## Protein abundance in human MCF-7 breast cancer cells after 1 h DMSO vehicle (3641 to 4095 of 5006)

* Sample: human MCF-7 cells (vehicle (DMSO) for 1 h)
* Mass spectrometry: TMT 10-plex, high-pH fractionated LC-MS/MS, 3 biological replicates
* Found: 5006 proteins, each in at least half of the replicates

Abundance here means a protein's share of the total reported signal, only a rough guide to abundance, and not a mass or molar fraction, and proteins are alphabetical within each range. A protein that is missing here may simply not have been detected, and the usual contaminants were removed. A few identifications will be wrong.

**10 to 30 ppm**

| Gene name | Protein |
| --- | --- |
| AAAS | Aladin |
| AAR2 | Protein AAR2 homolog |
| AASDHPPT | L-aminoadipate-semialdehyde dehydrogenase-phosphopantetheinyl transferase |
| ABHD12 | Lysophosphatidylserine lipase ABHD12 |
| ABI2 | Abl interactor 2 |
| ABL1 | Tyrosine-protein kinase ABL1 |
| ACAD8 | Isobutyryl-CoA dehydrogenase, mitochondrial |
| ACYP2 | Acylphosphatase-2 |
| ADAM9 | Disintegrin and metalloproteinase domain-containing protein 9 |
| ADSS1 | Adenylosuccinate synthetase isozyme 1 |
| AGFG2 | Arf-GAP domain and FG repeat-containing protein 2 |
| AGMAT | Guanidino acid hydrolase, mitochondrial |
| AIDA | Axin interactor, dorsalization-associated protein |
| AIFM2 | Ferroptosis suppressor protein 1 |
| AKR1C3 | Aldo-keto reductase family 1 member C3 |
| AKT2 | RAC-beta serine/threonine-protein kinase |
| AKTIP | AKT-interacting protein |
| ALAD | Delta-aminolevulinic acid dehydratase |
| ALG13 | UDP-N-acetylglucosamine transferase subunit ALG13 |
| ALKBH5 | RNA demethylase ALKBH5 |
| AMFR | E3 ubiquitin-protein ligase AMFR |
| APOOL | MICOS complex subunit MIC27 |
| APTX | Aprataxin |
| ARFRP1 | ADP-ribosylation factor-related protein 1 |
| ARHGAP10 | Rho GTPase-activating protein 10 |
| ARID3A | AT-rich interactive domain-containing protein 3A |
| ARK2N | Protein ARK2N |
| ARL14EP | ARL14 effector protein |
| ARL6IP1 | ADP-ribosylation factor-like protein 6-interacting protein 1 |
| ARMC1 | Armadillo repeat-containing protein 1 |
| ARNT | Aryl hydrocarbon receptor nuclear translocator |
| ASAP2 | Arf-GAP with SH3 domain, ANK repeat and PH domain-containing protein 2 |
| ASCC2 | Activating signal cointegrator 1 complex subunit 2 |
| ASF1B | Histone chaperone ASF1B |
| ATP2A3 | Sarcoplasmic/endoplasmic reticulum calcium ATPase 3 |
| ATP6AP1 | V-type proton ATPase subunit S1 |
| ATP6V1G1 | V-type proton ATPase subunit G 1 |
| BLOC1S1 | Biogenesis of lysosome-related organelles complex 1 subunit 1 |
| BLOC1S5 | Biogenesis of lysosome-related organelles complex 1 subunit 5 |
| BRD2 | Bromodomain-containing protein 2 |
| BRD4 | Bromodomain-containing protein 4 |
| BRD9 | Bromodomain-containing protein 9 |
| BRMS1 | Breast cancer metastasis-suppressor 1 |
| BST2 | Bone marrow stromal antigen 2 |
| BTAF1 | TATA-binding protein-associated factor 172 |
| C11orf54 | Ester hydrolase C11orf54 |
| C11orf68 | UPF0696 protein C11orf68 |
| C19orf25 | UPF0449 protein C19orf25 |
| CACUL1 | CDK2-associated and cullin domain-containing protein 1 |
| CAMSAP1 | Calmodulin-regulated spectrin-associated protein 1 |
| CBL | E3 ubiquitin-protein ligase CBL |
| CBR3 | Carbonyl reductase [NADPH] 3 |
| CCDC137 | Coiled-coil domain-containing protein 137 |
| CCDC186 | Coiled-coil domain-containing protein 186 |
| CCDC50 | Coiled-coil domain-containing protein 50 |
| CCDC51 | Mitochondrial potassium channel |
| CCDC59 | Thyroid transcription factor 1-associated protein 26 |
| CCM2 | Cerebral cavernous malformations 2 protein |
| CCNK | Cyclin-K |
| CDC123 | Translation initiation factor eIF2 assembly protein |
| CDC16 | Cell division cycle protein 16 homolog |
| CDC34 | Ubiquitin-conjugating enzyme E2 R1 |
| CDC42EP4 | Cdc42 effector protein 4 |
| CDCA8 | Borealin |
| CDK13 | Cyclin-dependent kinase 13 |
| CDKN1B | Cyclin-dependent kinase inhibitor 1B |
| CDT1 | DNA replication factor Cdt1 |
| CEP131 | Centrosomal protein of 131 kDa |
| CEP43 | Centrosomal protein 43 |
| CEP55 | Centrosomal protein of 55 kDa |
| CHD1 | Chromodomain-helicase-DNA-binding protein 1 |
| CHD8 | Chromodomain-helicase-DNA-binding protein 8 |
| CIAO2B | Cytosolic iron-sulfur assembly component 2B |
| CIAO3 | Cytosolic iron-sulfur assembly component 3 |
| CIB1 | Calcium and integrin-binding protein 1 |
| CISD1 | CDGSH iron-sulfur domain-containing protein 1 |
| CIZ1 | Cip1-interacting zinc finger protein |
| CKAP2 | Cytoskeleton-associated protein 2 |
| CLPTM1 | Putative lipid scramblase CLPTM1 |
| CMC1 | COX assembly mitochondrial protein homolog |
| CNBP | CCHC-type zinc finger nucleic acid binding protein |
| CNOT11 | CCR4-NOT transcription complex subunit 11 |
| CNOT2 | CCR4-NOT transcription complex subunit 2 |
| COBLL1 | Cordon-bleu protein-like 1 |
| COMMD5 | COMM domain-containing protein 5 |
| COMMD8 | COMM domain-containing protein 8 |
| COQ6 | Ubiquinone biosynthesis monooxygenase COQ6, mitochondrial |
| CPSF4 | Cleavage and polyadenylation specificity factor subunit 4 |
| CRADD | Death domain-containing protein CRADD |
| CREG1 | Protein CREG1 |
| CROT | Peroxisomal carnitine O-octanoyltransferase |
| CTDP1 | RNA polymerase II subunit A C-terminal domain phosphatase |
| CTTNBP2NL | CTTNBP2 N-terminal-like protein |
| CUSTOS | Protein CUSTOS |
| DAP | Death-associated protein 1 |
| DAXX | Death domain-associated protein 6 |
| DCTD | Deoxycytidylate deaminase |
| DCTN5 | Dynactin subunit 5 |
| DDRGK1 | DDRGK domain-containing protein 1 |
| DDX55 | ATP-dependent RNA helicase DDX55 |
| DGKA | Diacylglycerol kinase alpha |
| DHCR24 | Delta(24)-sterol reductase |
| DHX32 | Putative pre-mRNA-splicing factor ATP-dependent RNA helicase DHX32 |
| DHX38 | Pre-mRNA-splicing factor ATP-dependent RNA helicase PRP16 |
| DICER1 | Endoribonuclease Dicer |
| DIP2A | Disco-interacting protein 2 homolog A |
| DNAAF2 | Protein kintoun |
| DNLZ | DNL-type zinc finger protein |
| DNPH1 | 5-hydroxymethyl-dUMP N-hydrolase |
| DPH5 | Diphthine methyl ester synthase |
| DPP8 | Dipeptidyl peptidase 8 |
| DSN1 | Kinetochore-associated protein DSN1 homolog |
| DUS3L | tRNA-dihydrouridine(47) synthase [NAD(P)(+)]-like |
| DUSP12 | Dual specificity protein phosphatase 12 |
| EAPP | E2F-associated phosphoprotein |
| EARS2 | Nondiscriminating glutamyl-tRNA synthetase EARS2, mitochondrial |
| EEIG1 | Early estrogen-induced gene 1 protein |
| EFHD1 | EF-hand domain-containing protein D1 |
| EFR3A | Protein EFR3 homolog A |
| EIF1AD | Probable RNA-binding protein EIF1AD |
| EMC10 | ER membrane protein complex subunit 10 |
| ENDOD1 | Endonuclease domain-containing 1 protein |
| ENOSF1 | Mitochondrial enolase superfamily member 1 |
| ENPP4 | Bis(5'-adenosyl)-triphosphatase ENPP4 |
| EPHA4 | Ephrin type-A receptor 4 |
| EPHX1 | Epoxide hydrolase 1 |
| ERI3 | ERI1 exoribonuclease 3 |
| EXD2 | Exonuclease 3'-5' domain-containing protein 2 |
| EXOC6B | Exocyst complex component 6B |
| EZH2 | Histone-lysine N-methyltransferase EZH2 |
| FAAH | Fatty-acid amide hydrolase 1 |
| FAHD2B | Oxaloacetate tautomerase FAHD2B, mitochondrial |
| FAM114A1 | Protein NOXP20 |
| FCSK | L-fucose kinase |
| FHIP2B | FHF complex subunit HOOK-interacting protein 2B |
| FHL1 | Four and a half LIM domains protein 1 |
| FHOD1 | FH1/FH2 domain-containing protein 1 |
| FOSL2 | Fos-related antigen 2 |
| FOXA1 | Hepatocyte nuclear factor 3-alpha |
| FOXRED1 | FAD-dependent oxidoreductase domain-containing protein 1 |
| FTSJ1 | tRNA (cytidine(32)/guanosine(34)-2'-O)-methyltransferase |
| FUCA1 | Tissue alpha-L-fucosidase |
| FUNDC2 | FUN14 domain-containing protein 2 |
| GALNT3 | Polypeptide N-acetylgalactosaminyltransferase 3 |
| GALNT4 | Polypeptide N-acetylgalactosaminyltransferase 4 |
| GATA3 | Trans-acting T-cell-specific transcription factor GATA-3 |
| GATB | Glutamyl-tRNA(Gln) amidotransferase subunit B, mitochondrial |
| GATD1 | Glutamine amidotransferase-like class 1 domain-containing protein 1 |
| GGA3 | ADP-ribosylation factor-binding protein GGA3 |
| GMEB2 | Glucocorticoid modulatory element-binding protein 2 |
| GNPTG | N-acetylglucosamine-1-phosphotransferase subunit gamma |
| GPS2 | G protein pathway suppressor 2 |
| GPT2 | Alanine aminotransferase 2 |
| GRK2 | Beta-adrenergic receptor kinase 1 |
| GTF2H2 | General transcription factor IIH subunit 2 |
| GTPBP3 | 5-taurinomethyluridine-[tRNA] synthase subunit GTPB3, mitochondrial |
| H3-3A | Histone H3.3 |
| HAUS1 | HAUS augmin-like complex subunit 1 |
| HAUS6 | HAUS augmin-like complex subunit 6 |
| HAX1 | HCLS1-associated protein X-1 |
| HEATR5B | HEAT repeat-containing protein 5B |
| HELLS | Lymphoid-specific helicase |
| HERC1 | Probable E3 ubiquitin-protein ligase HERC1 |
| HERC4 | Probable E3 ubiquitin-protein ligase HERC4 |
| HIF1AN | Hypoxia-inducible factor 1-alpha inhibitor |
| HIRIP3 | HIRA-interacting protein 3 |
| HMGN4 | High mobility group nucleosome-binding domain-containing protein 4 |
| HPS6 | BLOC-2 complex member HPS6 |
| ICAM1 | Intercellular adhesion molecule 1 |
| IFIH1 | Interferon-induced helicase C domain-containing protein 1 |
| IFIT3 | Interferon-induced protein with tetratricopeptide repeats 3 |
| ILK | Scaffold protein ILK |
| IMP4 | U3 small nucleolar ribonucleoprotein protein IMP4 |
| INPP5B | Type II inositol 1,4,5-trisphosphate 5-phosphatase |
| INTS10 | Integrator complex subunit 10 |
| INTS12 | Integrator complex subunit 12 |
| INTS2 | Integrator complex subunit 2 |
| INTS8 | Integrator complex subunit 8 |
| INTS9 | Integrator complex subunit 9 |
| IRAK4 | Interleukin-1 receptor-associated kinase 4 |
| IRF3 | Interferon regulatory factor 3 |
| ITGA6 | Integrin alpha-6 |
| KCNAB2 | Voltage-gated potassium channel subunit beta-2 |
| KCTD10 | BTB/POZ domain-containing adapter for CUL3-mediated RhoA degradation protein 3 |
| KCTD15 | BTB/POZ domain-containing protein KCTD15 |
| KCTD3 | BTB/POZ domain-containing protein KCTD3 |
| KCTD5 | BTB/POZ domain-containing protein KCTD5 |
| KIAA0319L | Dyslexia-associated protein KIAA0319-like protein |
| KIAA1217 | Sickle tail protein homolog |
| KIDINS220 | Kinase D-interacting substrate of 220 kDa |
| KIF13A | Kinesin-like protein KIF13A |
| KIF13B | Kinesin-like protein KIF13B |
| KIF16B | Kinesin-like protein KIF16B |
| KIF3B | Kinesin-like protein KIF3B |
| KLRG2 | Killer cell lectin-like receptor subfamily G member 2 |
| KMT2A | Histone-lysine N-methyltransferase 2A |
| KMT2D | Histone-lysine N-methyltransferase 2D |
| L1CAM | Neural cell adhesion molecule L1 |
| LNPK | Endoplasmic reticulum junction formation protein lunapark |
| LPIN2 | Phosphatidate phosphatase LPIN2 |
| LRP10 | Low-density lipoprotein receptor-related protein 10 |
| LRRC1 | Leucine-rich repeat-containing protein 1 |
| LTV1 | Protein LTV1 homolog |
| LYRM7 | Complex III assembly factor LYRM7 |
| MAGED1 | Melanoma-associated antigen D1 |
| MAML1 | Mastermind-like protein 1 |
| MARCHF5 | E3 ubiquitin-protein ligase MARCHF5 |
| MAU2 | MAU2 chromatid cohesion factor homolog |
| MAX | Protein max |
| MDN1 | Midasin |
| MDP1 | Magnesium-dependent phosphatase 1 |
| MECR | Enoyl-[acyl-carrier-protein] reductase, mitochondrial |
| MED13 | Mediator of RNA polymerase II transcription subunit 13 |
| MED15 | Mediator of RNA polymerase II transcription subunit 15 |
| MED22 | Mediator of RNA polymerase II transcription subunit 22 |
| MED24 | Mediator of RNA polymerase II transcription subunit 24 |
| MED28 | Mediator of RNA polymerase II transcription subunit 28 |
| MED8 | Mediator of RNA polymerase II transcription subunit 8 |
| MEMO1 | Protein MEMO1 |
| METTL16 | RNA N(6)-adenosine-methyltransferase METTL16 |
| MFF | Mitochondrial fission factor |
| MGAT1 | Alpha-1,3-mannosyl-glycoprotein 2-beta-N-acetylglucosaminyltransferase |
| MGST3 | Glutathione S-transferase 3, mitochondrial |
| MICALL2 | MICAL-like protein 2 |
| MICU2 | Calcium uptake protein 2, mitochondrial |
| MIF4GD | MIF4G domain-containing protein |
| MINPP1 | Multiple inositol polyphosphate phosphatase 1 |
| MIS12 | Protein MIS12 homolog |
| MISP3 | Uncharacterized protein MISP3 |
| MLST8 | Target of rapamycin complex subunit LST8 |
| MORF4L2 | Mortality factor 4-like protein 2 |
| MPRIP | Myosin phosphatase Rho-interacting protein |
| MRPL17 | Large ribosomal subunit protein bL17m |
| MRPL30 | Large ribosomal subunit protein uL30m |
| MRPS11 | Small ribosomal subunit protein uS11m |
| MRPS12 | Small ribosomal subunit protein uS12m |
| MRPS25 | Small ribosomal subunit protein mS25 |
| MRPS26 | Small ribosomal subunit protein mS26 |
| MRRF | Ribosome-recycling factor, mitochondrial |
| MUC5AC | Mucin-5AC |
| MVB12A | Multivesicular body subunit 12A |
| MYD88 | Myeloid differentiation primary response protein MyD88 |
| N4BP3 | NEDD4-binding protein 3 |
| NABP2 | SOSS complex subunit B1 |
| NAT1 | Arylamine N-acetyltransferase 1 |
| NAXD | ATP-dependent (S)-NAD(P)H-hydrate dehydratase |
| NCOA4 | Nuclear receptor coactivator 4 |
| NDRG3 | Protein NDRG3 |
| NDUFAF4 | NADH dehydrogenase [ubiquinone] 1 alpha subcomplex assembly factor 4 |
| NFIC | Nuclear factor 1 C-type |
| NFKBIA | NF-kappa-B inhibitor alpha |
| NHSL3 | NHS-like protein 3 |
| NIPBL | Nipped-B-like protein |
| NMNAT1 | Nicotinamide/nicotinic acid mononucleotide adenylyltransferase 1 |
| NMRAL1 | NmrA-like family domain-containing protein 1 |
| NOA1 | Nitric oxide-associated protein 1 |
| NOM1 | Nucleolar MIF4G domain-containing protein 1 |
| NOP9 | Nucleolar protein 9 |
| NPY1R | Neuropeptide Y receptor type 1 |
| NRP1 | Neuropilin-1 |
| NSMCE4A | Non-structural maintenance of chromosomes element 4 homolog A |
| NT5E | 5'-nucleotidase |
| NUBPL | Iron-sulfur cluster transfer protein NUBPL |
| NUDCD3 | NudC domain-containing protein 3 |
| NUDT4 | Diphosphoinositol polyphosphate phosphohydrolase 2 |
| NUMB | Protein numb homolog |
| NUP35 | Nucleoporin NUP35 |
| OCIAD2 | OCIA domain-containing protein 2 |
| OPTN | Optineurin |
| OSBPL10 | Oxysterol-binding protein-related protein 10 |
| OTUD7B | OTU domain-containing protein 7B |
| OXSM | 3-oxoacyl-[acyl-carrier-protein] synthase, mitochondrial |
| P4HTM | Transmembrane prolyl 4-hydroxylase |
| PARP10 | Protein mono-ADP-ribosyltransferase PARP10 |
| PARP4 | Protein mono-ADP-ribosyltransferase PARP4 |
| PATL1 | Protein PAT1 homolog 1 |
| PBLD | Phenazine biosynthesis-like domain-containing protein |
| PCCA | Propionyl-CoA carboxylase alpha chain, mitochondrial |
| PCIF1 | mRNA (2'-O-methyladenosine-N(6)-)-methyltransferase |
| PDIA5 | Protein disulfide-isomerase A5 |
| PEX5 | Peroxisomal targeting signal 1 receptor |
| PFKFB2 | 6-phosphofructo-2-kinase/fructose-2,6-bisphosphatase 2 |
| PHC2 | Polyhomeotic-like protein 2 |
| PHF14 | PHD finger protein 14 |
| PHF20L1 | PHD finger protein 20-like protein 1 |
| PHF6 | PHD finger protein 6 |
| PHIP | PH-interacting protein |
| PHKA1 | Phosphorylase b kinase regulatory subunit alpha, skeletal muscle isoform |
| PHKB | Phosphorylase b kinase regulatory subunit beta |
| PHLDA1 | Pleckstrin homology-like domain family A member 1 |
| PIH1D1 | PIH1 domain-containing protein 1 |
| PIP4P1 | Type 1 phosphatidylinositol 4,5-bisphosphate 4-phosphatase |
| PKIB | cAMP-dependent protein kinase inhibitor beta |
| PKP4 | Plakophilin-4 |
| PLA2G15 | Lysosomal phospholipase A and acyltransferase |
| PLEKHA5 | Pleckstrin homology domain-containing family A member 5 |
| PLEKHA7 | Pleckstrin homology domain-containing family A member 7 |
| PLXNB2 | Plexin-B2 |
| PODXL | Podocalyxin |
| POF1B | Protein POF1B |
| POGLUT3 | Protein O-glucosyltransferase 3 |
| POLA1 | DNA polymerase alpha catalytic subunit |
| POLDIP3 | Polymerase delta-interacting protein 3 |
| POLR1F | DNA-directed RNA polymerase I subunit RPA43 |
| POLR2I | DNA-directed RNA polymerase II subunit RPB9 |
| POLR2M | DNA-directed RNA polymerase II subunit GRINL1A |
| POLR3C | DNA-directed RNA polymerase III subunit RPC3 |
| POLR3D | DNA-directed RNA polymerase III subunit RPC4 |
| POM121 | Nuclear envelope pore membrane protein POM 121 |
| POTEJ | POTE ankyrin domain family member J |
| PPHLN1 | Periphilin-1 |
| PPIL3 | Peptidyl-prolyl cis-trans isomerase-like 3 |
| PPP2R5A | Serine/threonine-protein phosphatase 2A 56 kDa regulatory subunit alpha isoform |
| PPP6R2 | Serine/threonine-protein phosphatase 6 regulatory subunit 2 |
| PRKAB1 | 5'-AMP-activated protein kinase subunit beta-1 |
| PRKCZ | Protein kinase C zeta type |
| PRMT7 | Protein arginine N-methyltransferase 7 |
| PROSER2 | Proline and serine-rich protein 2 |
| PSMG3 | Proteasome assembly chaperone 3 |
| PTGFRN | Prostaglandin F2 receptor negative regulator |
| PTGR3 | Prostaglandin reductase 3 |
| PTP4A2 | Protein tyrosine phosphatase type IVA 2 |
| PTPN2 | Tyrosine-protein phosphatase non-receptor type 2 |
| PYGO2 | Pygopus homolog 2 |
| QDPR | Dihydropteridine reductase |
| RAB12 | Ras-related protein Rab-12 |
| RAB4B | Ras-related protein Rab-4B |
| RABAC1 | Prenylated Rab acceptor protein 1 |
| RALBP1 | RalA-binding protein 1 |
| RALGAPA2 | Ral GTPase-activating protein subunit alpha-2 |
| RB1CC1 | RB1-inducible coiled-coil protein 1 |
| RBM19 | Probable RNA-binding protein 19 |
| RBM33 | RNA-binding protein 33 |
| RBM5 | RNA-binding protein 5 |
| RFK | Riboflavin kinase |
| RGS19 | Regulator of G-protein signaling 19 |
| RIOX2 | Ribosomal oxygenase 2 |
| RIPK2 | Receptor-interacting serine/threonine-protein kinase 2 |
| RNASEH2C | Ribonuclease H2 subunit C |
| RNASEL | 2-5A-dependent ribonuclease |
| RNGTT | mRNA-capping enzyme |
| ROGDI | Protein rogdi homolog |
| RPF1 | Ribosome production factor 1 |
| RPP25 | Ribonuclease P protein subunit p25 |
| RPP40 | Ribonuclease P protein subunit p40 |
| RRAGB | Ras-related GTP-binding protein B |
| RRN3 | RNA polymerase I-specific transcription initiation factor RRN3 |
| RTCA | RNA 3'-terminal phosphate cyclase |
| RTL8C | Retrotransposon Gag-like protein 8C |
| RTN3 | Reticulon-3 |
| SAC3D1 | SAC3 domain-containing protein 1 |
| SACM1L | Phosphatidylinositol-3-phosphatase SAC1 |
| SAMD4B | Protein Smaug homolog 2 |
| SAMD9 | Sterile alpha motif domain-containing protein 9 |
| SBNO1 | Protein strawberry notch homolog 1 |
| SDF2L1 | Stromal cell-derived factor 2-like protein 1 |
| SEMA4B | Semaphorin-4B |
| SENP3 | Sentrin-specific protease 3 |
| SETD1A | Histone-lysine N-methyltransferase SETD1A |
| SIAE | Sialate O-acetylesterase |
| SIRT2 | NAD-dependent protein deacetylase sirtuin-2 |
| SKA3 | Spindle and kinetochore-associated protein 3 |
| SLC12A9 | Solute carrier family 12 member 9 |
| SLC15A4 | Solute carrier family 15 member 4 |
| SLC25A15 | Mitochondrial ornithine transporter 1 |
| SLC35A4 | SLC35A4 upstream open reading frame protein |
| SLC38A2 | Sodium-coupled neutral amino acid symporter 2 |
| SLC4A7 | Sodium bicarbonate cotransporter 3 |
| SLFN5 | Schlafen family member 5 |
| SLMAP | Sarcolemmal membrane-associated protein |
| SMC6 | Structural maintenance of chromosomes protein 6 |
| SNX16 | Sorting nexin-16 |
| SNX8 | Sorting nexin-8 |
| SORT1 | Sortilin |
| SPDL1 | Protein Spindly |
| SPINT1 | Kunitz-type protease inhibitor 1 |
| SRCAP | Helicase SRCAP |
| SRPRA | Signal recognition particle receptor subunit alpha |
| SSNA1 | Microtubule nucleation factor SSNA1 |
| SSR4 | Translocon-associated protein subunit delta |
| ST3GAL1 | CMP-N-acetylneuraminate-beta-galactosamide-alpha-2,3-sialyltransferase 1 |
| STK11IP | Serine/threonine-protein kinase 11-interacting protein |
| STRN4 | Striatin-4 |
| STX8 | Syntaxin-8 |
| STXBP4 | Syntaxin-binding protein 4 |
| SUMF2 | Inactive C-alpha-formylglycine-generating enzyme 2 |
| SVIP | Small VCP/p97-interacting protein |
| SYNPO2 | Synaptopodin-2 |
| SZRD1 | SUZ RNA-binding domain-containing |
| TACC1 | Transforming acidic coiled-coil-containing protein 1 |
| TAF10 | Transcription initiation factor TFIID subunit 10 |
| TAF7 | Transcription initiation factor TFIID subunit 7 |
| TASOR | Protein TASOR |
| TBC1D1 | TBC1 domain family member 1 |
| TBL1X | F-box-like/WD repeat-containing protein TBL1X |
| TDP2 | Tyrosyl-DNA phosphodiesterase 2 |
| TFAP2A | Transcription factor AP-2-alpha |
| TGFBRAP1 | Transforming growth factor-beta receptor-associated protein 1 |
| THG1L | Probable tRNA(His) guanylyltransferase |
| THOC5 | THO complex subunit 5 |
| TIMM17B | Mitochondrial import inner membrane translocase subunit Tim17-B |
| TIMMDC1 | Complex I assembly factor TIMMDC1, mitochondrial |
| TJAP1 | Tight junction-associated protein 1 |
| TLE1 | Transducin-like enhancer protein 1 |
| TMEM9 | Proton-transporting V-type ATPase complex assembly regulator TMEM9 |
| TMOD2 | Tropomodulin-2 |
| TMX2 | Thioredoxin-related transmembrane protein 2 |
| TMX3 | Protein disulfide-isomerase TMX3 |
| TOMM22 | Mitochondrial import receptor subunit TOM22 homolog |
| TRADD | Tumor necrosis factor receptor type 1-associated DEATH domain protein |
| TRAFD1 | TRAF-type zinc finger domain-containing protein 1 |
| TRIM26 | Tripartite motif-containing protein 26 |
| TRIM27 | Zinc finger protein RFP |
| TRMT2A | tRNA (uracil-5-)-methyltransferase homolog A |
| TSEN34 | tRNA-splicing endonuclease subunit Sen34 |
| TSPAN15 | Tetraspanin-15 |
| TTC27 | Tetratricopeptide repeat protein 27 |
| TTI1 | TELO2-interacting protein 1 homolog |
| UBAP1 | Ubiquitin-associated protein 1 |
| UBE2G1 | Ubiquitin-conjugating enzyme E2 G1 |
| UBE3C | Ubiquitin-protein ligase E3C |
| UBLCP1 | Ubiquitin-like domain-containing CTD phosphatase 1 |
| UBR3 | E3 ubiquitin-protein ligase UBR3 |
| UIMC1 | BRCA1-A complex subunit RAP80 |
| UNC119B | Protein unc-119 homolog B |
| USF1 | Upstream stimulatory factor 1 |
| USP28 | Ubiquitin carboxyl-terminal hydrolase 28 |
| USP34 | Ubiquitin carboxyl-terminal hydrolase 34 |
| USP36 | Ubiquitin carboxyl-terminal hydrolase 36 |
| USP48 | Ubiquitin carboxyl-terminal hydrolase 48 |
| UTP18 | U3 small nucleolar RNA-associated protein 18 homolog |
| UTP23 | rRNA-processing protein UTP23 homolog |
| UTP6 | U3 small nucleolar RNA-associated protein 6 homolog |
| VAMP2 | Vesicle-associated membrane protein 2 |
| VAMP3 | Vesicle-associated membrane protein 3 |
| VPS37A | Vacuolar protein sorting-associated protein 37A |
| VPS37C | Vacuolar protein sorting-associated protein 37C |
| VPS41 | Vacuolar protein sorting-associated protein 41 homolog |
| VRK1 | Serine/threonine-protein kinase VRK1 |
| WBP4 | WW domain-binding protein 4 |
| WDR48 | WD repeat-containing protein 48 |
| WDR55 | WD repeat-containing protein 55 |
| WDR70 | WD repeat-containing protein 70 |
| WDR83 | WD repeat domain-containing protein 83 |
| WDR89 | WD repeat-containing protein 89 |
| WRAP53 | Telomerase Cajal body protein 1 |
| XIAP | E3 ubiquitin-protein ligase XIAP |
| XPO4 | Exportin-4 |
| ZC2HC1A | Zinc finger C2HC domain-containing protein 1A |
| ZC3H7A | Zinc finger CCCH domain-containing protein 7A |
| ZDHHC13 | Palmitoyltransferase ZDHHC13 |
| ZFAND6 | AN1-type zinc finger protein 6 |
| ZFPL1 | Zinc finger protein-like 1 |
| ZNF595 | Zinc finger protein 595 |
| ZWILCH | Protein zwilch homolog |